Francisella tularensis Glutamate-1-semialdehyde 2,1-aminomutase (hemL)

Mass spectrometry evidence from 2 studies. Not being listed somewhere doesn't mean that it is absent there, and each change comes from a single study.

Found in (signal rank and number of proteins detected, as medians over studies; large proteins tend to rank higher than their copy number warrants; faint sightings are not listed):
  cultured cells [#320 of 1300 (1 study)]

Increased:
  lpxL null mutant vs wild type, both at 21 °C [membrane-enriched fraction of Francisella tularensis subsp. novicida U112 cultures]: 2.2x (n=3)

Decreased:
  lpxD1 null mutant vs wild type, both at 18 °C [membrane-enriched fraction of Francisella tularensis subsp. novicida U112 cultures]: 3.5x (n=3)